Large ribosomal subunit protein bL9 (rplI), Mycobacterium tuberculosis

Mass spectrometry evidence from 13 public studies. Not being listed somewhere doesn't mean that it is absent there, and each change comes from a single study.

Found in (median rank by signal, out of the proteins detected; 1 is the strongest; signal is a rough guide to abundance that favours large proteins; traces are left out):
cultured cells: #180 of 2000 (11 studies, middle half 110 to 220)

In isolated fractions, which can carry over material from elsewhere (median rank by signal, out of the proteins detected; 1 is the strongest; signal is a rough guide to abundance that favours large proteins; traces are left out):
cultured cells, inner membrane domain: #20 of 570 (1 study)
cultured cells, culture medium: #160 of 730 (1 study)

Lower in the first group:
culture filtrate of Mycobacterium tuberculosis clinical isolate S169 cultures | acid stress pH 4.5 vs pH 6.5 | 1.7× (n=3)